Human BT-474 breast cancer cells: 40 uM Fasnall with versus without 5 mM dimethylmalonate

BT-474 breast cancer cells were given 40 uM Fasnall for 24 hours, either alone or with 5 mM dimethylmalonate, and intracellular metabolites were profiled by targeted HILIC LC-MS/MS. Fasnall was originally described as a fatty acid synthase inhibitor, but this study shows it inhibits respiratory Complex I. Dimethylmalonate is a cell-permeable malonate ester, and malonate inhibits succinate dehydrogenase.

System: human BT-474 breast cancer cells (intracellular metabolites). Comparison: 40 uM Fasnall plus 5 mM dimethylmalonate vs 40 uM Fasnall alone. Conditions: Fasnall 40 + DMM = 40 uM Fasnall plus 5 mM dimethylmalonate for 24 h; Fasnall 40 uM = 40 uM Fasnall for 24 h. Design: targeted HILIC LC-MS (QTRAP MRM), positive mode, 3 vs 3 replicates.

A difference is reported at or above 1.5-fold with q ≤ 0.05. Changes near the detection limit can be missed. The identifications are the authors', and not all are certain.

Of 92 compounds tested, 11 were higher and 5 lower in “Fasnall 40 + DMM” than in “Fasnall 40 uM”.

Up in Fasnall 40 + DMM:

| name | factor | consistent replicates | q |
| --- | --- | --- | --- |
| Dimethylmalonic acid | 460× | 3/3 | 5e-05 |
| Malonyl-CoA | 3.5× | 3/3 | 0.01 |
| Ethanolamine | 2.7× | 3/3 | 0.01 |
| 4-Aminobenzoic acid | 2.5× | 3/3 | 0.01 |
| Hypoxanthine | 2× | 3/3 | 0.02 |
| Cyanocobalamin | 1.8× | 3/3 | 0.01 |
| Cytidine | 1.8× | 3/3 | 0.01 |
| Dimethylglycine | 1.7× | 3/3 | 0.02 |
| Urea | 1.7× | 3/3 | 0.02 |
| Guanine | 1.7× | 3/3 | 0.04 |
| Folic acid | 1.7× | 3/3 | 0.04 |

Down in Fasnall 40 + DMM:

| compound | factor | consistent replicates | q |
| --- | --- | --- | --- |
| NADH | 2.3× | 3/3 | 0.01 |
| ATP | 2.3× | 3/3 | 0.04 |
| CAR 12:0 | 1.8× | 3/3 | 0.003 |
| N-Acetylmethionine | 1.7× | 3/3 | 0.04 |
| CAR 3:0 | 1.7× | 3/3 | 0.02 |

Dimethylmalonic acid, the added compound, dominates the increases. Malonyl-CoA is higher with dimethylmalonate on top of Fasnall, while NADH and ATP are lower.